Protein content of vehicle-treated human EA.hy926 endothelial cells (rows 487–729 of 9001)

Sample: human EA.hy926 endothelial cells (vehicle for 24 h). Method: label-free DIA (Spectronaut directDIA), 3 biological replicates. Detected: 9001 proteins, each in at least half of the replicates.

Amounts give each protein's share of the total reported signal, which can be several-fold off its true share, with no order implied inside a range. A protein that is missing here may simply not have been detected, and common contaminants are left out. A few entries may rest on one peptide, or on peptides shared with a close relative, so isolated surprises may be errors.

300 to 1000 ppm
gene,protein
AARS1,"Alanine--tRNA ligase, cytoplasmic"
ACADVL,"Very long-chain specific acyl-CoA dehydrogenase, mitochondrial"
ACAT1,"Acetyl-CoA acetyltransferase, mitochondrial"
ACO2,"Aconitate hydratase, mitochondrial"
AHNAK2,Protein AHNAK2
AK2,"Adenylate kinase 2, mitochondrial"
AKR1B1,Aldo-keto reductase family 1 member B1
ALDOC,Fructose-bisphosphate aldolase C
ANXA4,Annexin A4
API5,Apoptosis inhibitor 5
ARF6,ADP-ribosylation factor 6
ARPC2,Actin-related protein 2/3 complex subunit 2
ASPH,Aspartyl/asparaginyl beta-hydroxylase
ATP5MG,"ATP synthase F(0) complex subunit g, mitochondrial"
ATP5PB,"ATP synthase peripheral stalk subunit b, mitochondrial"
ATP5PO,"ATP synthase peripheral stalk subunit OSCP, mitochondrial"
ATP6V1B2,"V-type proton ATPase subunit B, brain isoform"
B4DL14,ATP synthase subunit gamma
BCAP31,B-cell receptor-associated protein 31
BZW1,eIF5-mimic protein 2
CACYBP,Calcyclin-binding protein
CALU,Calumenin
CAPN1,Calpain-1 catalytic subunit
CCAR2,Cell cycle and apoptosis regulator protein 2
CDK1,Cyclin-dependent kinase 1
CDK2,Cyclin-dependent kinase 2
CHMP4B,Charged multivesicular body protein 4b
COLGALT1,Procollagen galactosyltransferase 1
COPZ1,Coatomer subunit zeta-1
COX7A2,"Cytochrome c oxidase subunit 7A2, mitochondrial"
CYB5B,Cytochrome b5 type B
CYCS,Cytochrome c
DAD1,Dolichyl-diphosphooligosaccharide--protein glycosyltransferase subunit DAD1
DDX17,Probable ATP-dependent RNA helicase DDX17
DDX47,Probable ATP-dependent RNA helicase DDX47
DDX50,ATP-dependent RNA helicase DDX50
DECR1,"2,4-dienoyl-CoA reductase [(3E)-enoyl-CoA-producing], mitochondrial"
derp12,DERP12 (Dermal papilla derived protein 12)
DHRS9,Dehydrogenase/reductase SDR family member 9
DTD1,D-aminoacyl-tRNA deacylase 1
EEA1,Early endosome antigen 1
EFHD2,EF-hand domain-containing protein D2
EFTUD2,116 kDa U5 small nuclear ribonucleoprotein component
EHD2,EH domain-containing protein 2
EHD4,EH domain-containing protein 4
EIF3G,Eukaryotic translation initiation factor 3 subunit G
EIF3H,Eukaryotic translation initiation factor 3 subunit H
EIF4A3,Eukaryotic initiation factor 4A-III
EIF5A,Eukaryotic translation initiation factor 5A-1
EIF6,Eukaryotic translation initiation factor 6
EZR,Ezrin
FBL,rRNA 2'-O-methyltransferase fibrillarin
FKBP10,Peptidyl-prolyl cis-trans isomerase FKBP10
FKBP4,Peptidyl-prolyl cis-trans isomerase FKBP4
FUBP1,Far upstream element-binding protein 1
G3BP1,Ras GTPase-activating protein-binding protein 1
GLB1,Beta-galactosidase
GLRX3,Glutaredoxin-3
GNS,N-acetylglucosamine-6-sulfatase
GPX8,Probable glutathione peroxidase 8
GYG1,Glycogenin-1
HACD3,Very-long-chain (3R)-3-hydroxyacyl-CoA dehydratase 3
HARS1,"Histidine--tRNA ligase, cytoplasmic"
HDAC1,Histone deacetylase 1
HMGA2,High mobility group AT-hook 2
HNRNPH1,Heterogeneous nuclear ribonucleoprotein H
HNRNPH3,Heterogeneous nuclear ribonucleoprotein H3
HNRNPUL1,Heterogeneous nuclear ribonucleoprotein U-like protein 1
HP1BP3,Heterochromatin protein 1-binding protein 3
HSP90AB2P,Putative heat shock protein HSP 90-beta 2
ICAM2,Intercellular adhesion molecule 2
IDH3A,"Isocitrate dehydrogenase [NAD] subunit alpha, mitochondrial"
IFI16,Gamma-interferon-inducible protein 16
ITGB1,Integrin beta-1
KHDRBS1,"KH domain-containing, RNA-binding, signal transduction-associated protein 1"
LAMP1,Lysosome-associated membrane glycoprotein 1
LARS1,"Leucine--tRNA ligase, cytoplasmic"
LGALS1,Galectin-1
LMAN1,Protein ERGIC-53
LMAN2,Vesicular integral-membrane protein VIP36
LTA4H,Leukotriene A-4 hydrolase
MCM6,DNA replication licensing factor MCM6
MLEC,Malectin
MMRN2,Multimerin-2
MYL6,Myosin light polypeptide 6
NASP,Nuclear autoantigenic sperm protein
NAT10,RNA cytidine acetyltransferase
NCEH1,Neutral cholesterol ester hydrolase 1
NDUFA4,Cytochrome c oxidase subunit NDUFA4
NOP2,28S rRNA (cytosine(4447)-C(5))-methyltransferase
OTUB1,Ubiquitin thioesterase OTUB1
PAICS,Bifunctional phosphoribosylaminoimidazole carboxylase/phosphoribosylaminoimidazole succinocarboxamide synthetase
PAPSS2,Bifunctional 3'-phosphoadenosine 5'-phosphosulfate synthase 2
PARP1,Poly [ADP-ribose] polymerase 1
PCBP1,Poly(rC)-binding protein 1
PDAP1,28 kDa heat- and acid-stable phosphoprotein
PDHA1,"Pyruvate dehydrogenase E1 component subunit alpha, somatic form, mitochondrial"
PEDS1-UBE2V1,HCG2044781
PGAM1,Phosphoglycerate mutase 1
PGRMC2,Membrane-associated progesterone receptor component 2
POR,NADPH--cytochrome P450 reductase
PPM1G,Protein phosphatase 1G
PPP1CA,Serine/threonine-protein phosphatase PP1-alpha catalytic subunit
PRDX5,"Peroxiredoxin-5, mitochondrial"
PRPF6,Pre-mRNA-processing factor 6
PSMA2,Proteasome subunit alpha type-2
PSMA5,Proteasome subunit alpha type-5
PSMB2,Proteasome subunit beta type-2
PSMB5,Proteasome subunit beta type-5
PSMB6,Proteasome subunit beta type-6
PSMC5,26S proteasome regulatory subunit 8
PSMD1,26S proteasome non-ATPase regulatory subunit 1
PSMD12,26S proteasome non-ATPase regulatory subunit 12
PSMD2,26S proteasome non-ATPase regulatory subunit 2
PSMD4,26S proteasome non-ATPase regulatory subunit 4
PSMD7,26S proteasome non-ATPase regulatory subunit 7
Q59HE3,Calpastatin
QARS1,Glutamine--tRNA ligase
RBBP7,Histone-binding protein RBBP7
RBM14,RNA-binding protein 14
RNPS1,RNA-binding protein with serine-rich domain 1
RPL21,Large ribosomal subunit protein eL21
RPL23,Large ribosomal subunit protein uL14
RPL27A,Large ribosomal subunit protein uL15
RPL37A,Large ribosomal subunit protein eL43
RPL7,Large ribosomal subunit protein uL30
RPS11,Small ribosomal subunit protein uS17
RPS23,Small ribosomal subunit protein uS12
RRM1,Ribonucleoside-diphosphate reductase large subunit
S100A13,Protein S100-A13
SF3A1,Splicing factor 3A subunit 1
SFPQ,Splicing factor proline and glutamine rich
SLC3A2,Amino acid transporter heavy chain SLC3A2
SNRPB,Small nuclear ribonucleoprotein-associated proteins B and B'
SNRPC,U1 small nuclear ribonucleoprotein C
SNX3,Sorting nexin-3
SPCS1,Signal peptidase complex subunit 1
SQOR,"Sulfide:quinone oxidoreductase, mitochondrial"
SRSF11,Serine/arginine-rich splicing factor 11
SRSF9,Serine/arginine-rich splicing factor 9
STAU1,Double-stranded RNA-binding protein Staufen homolog 1
STT3A,Dolichyl-diphosphooligosaccharide--protein glycosyltransferase subunit STT3A
STT3B,Dolichyl-diphosphooligosaccharide--protein glycosyltransferase subunit STT3B
TCOF1,Treacle protein
TIAL1,Nucleolysin TIAR
TLN1,Talin-1
TMX3,Protein disulfide-isomerase TMX3
TOP2A,DNA topoisomerase 2-alpha
TUBB2A,Tubulin beta-2A chain
UBE2I,SUMO-conjugating enzyme UBC9
UPF1,Regulator of nonsense transcripts 1
UQCRC2,"Cytochrome b-c1 complex subunit 2, mitochondrial"
UQCRFS1,"Cytochrome b-c1 complex subunit Rieske, mitochondrial"
VPS26A,Vacuolar protein sorting-associated protein 26A
XRN2,5'-3' exoribonuclease 2
YWHAG,14-3-3 protein gamma
ZNF207,BUB3-interacting and GLEBS motif-containing protein ZNF207

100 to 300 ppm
gene,protein
ACADM,"Medium-chain specific acyl-CoA dehydrogenase, mitochondrial"
AIFM1,"Apoptosis-inducing factor 1, mitochondrial"
ANXA11,Annexin A11
AP2A2,AP-2 complex subunit alpha-2
AP2B1,AP-2 complex subunit beta
AP2S1,AP-2 complex subunit sigma
ATIC,Bifunctional purine biosynthesis protein ATIC
ATP10B,Phospholipid-transporting ATPase VB
ATP1B3,Sodium/potassium-transporting ATPase subunit beta-3
BSG,Basigin
CAVIN3,Caveolae-associated protein 3
CNP,"2',3'-cyclic-nucleotide 3'-phosphodiesterase"
COPE,Coatomer subunit epsilon
COX6C,Cytochrome c oxidase subunit 6C
CST3,Cystatin-C
CTTN,Src substrate cortactin
DDX18,ATP-dependent RNA helicase DDX18
DDX3X,ATP-dependent RNA helicase DDX3X
DDX42,ATP-dependent RNA helicase DDX42
DIAPH1,Protein diaphanous homolog 1
DNM2,Dynamin-2
EIF3L,Eukaryotic translation initiation factor 3 subunit L
EIF4B,Eukaryotic translation initiation factor 4B
EMC1,ER membrane protein complex subunit 1
EMD,Emerin
EPHX1,Epoxide hydrolase 1
EPRS1,Bifunctional glutamate/proline--tRNA ligase
ESYT1,Extended synaptotagmin-1
FH,"Fumarate hydratase, mitochondrial"
FKBP3,Peptidyl-prolyl cis-trans isomerase FKBP3
GART,Trifunctional purine biosynthetic protein adenosine-3
GTPBP4,GTP-binding protein 4
HMGB2,High mobility group protein B2
HSD17B10,3-hydroxyacyl-CoA dehydrogenase type-2
IFITM3,Interferon-induced transmembrane protein 3
IGF2BP1,Insulin-like growth factor 2 mRNA-binding protein 1
JPT1,Jupiter microtubule associated homolog 1
JPT2,Jupiter microtubule associated homolog 2
KPNB1,Importin subunit beta-1
LGALS3,Galectin-3
LSM3,U6 snRNA-associated Sm-like protein LSm3
MARS1,"Methionine--tRNA ligase, cytoplasmic"
MRPS23,Small ribosomal subunit protein mS23
MYADM,Myeloid-associated differentiation marker
MYO1C,Unconventional myosin-Ic
NUMA1,Nuclear mitotic apparatus protein 1
P4HA1,Prolyl 4-hydroxylase subunit alpha-1
PFAS,phosphoribosylformylglycinamidine synthase
PFKM,"ATP-dependent 6-phosphofructokinase, muscle type"
PLOD1,"Procollagen-lysine,2-oxoglutarate 5-dioxygenase 1"
PLP2,Proteolipid protein 2
PRPF40A,Pre-mRNA processing factor 40 homolog A
PSMC4,26S proteasome regulatory subunit 6B
PSMD6,26S proteasome non-ATPase regulatory subunit 6
PUF60,Poly(U)-binding-splicing factor PUF60
RAB14,Ras-related protein Rab-14
RAB21,Ras-related protein Rab-21
RAP2C,Ras-related protein Rap-2c
REEP5,Receptor expression-enhancing protein 5
RPL28,Large ribosomal subunit protein eL28
RPL31,Large ribosomal subunit protein eL31
SEC31A,Protein transport protein Sec31A
SERPINB2,Plasminogen activator inhibitor 2
SF3B1,Splicing factor 3B subunit 1
SMC2,Structural maintenance of chromosomes protein 2
SNRNP40,U5 small nuclear ribonucleoprotein 40 kDa protein
SNX1,Sorting nexin-1
SPCS3,Signal peptidase complex subunit 3
SRM,Spermidine synthase
SRP68,Signal recognition particle subunit SRP68
STAT1,Signal transducer and activator of transcription 1-alpha/beta
TARDBP,TAR DNA-binding protein 43
TJP1,Tight junction protein 1
TMED5,Transmembrane emp24 domain-containing protein 5
TMEM33,Transmembrane protein 33
TOP1,DNA topoisomerase 1
TRIM25,E3 ubiquitin/ISG15 ligase TRIM25
TXNRD1,"Thioredoxin reductase 1, cytoplasmic"
UBE2K,Ubiquitin-conjugating enzyme E2 K
UBE2M,NEDD8-conjugating enzyme Ubc12
UGGT1,UDP-glucose:glycoprotein glucosyltransferase 1
UMPS,Uridine 5'-monophosphate synthase
VAPA,Vesicle-associated membrane protein-associated protein A
VPS29,Vacuolar protein sorting-associated protein 29
VTA1,Vacuolar protein sorting-associated protein VTA1 homolog
ZNF185,Zinc finger protein 185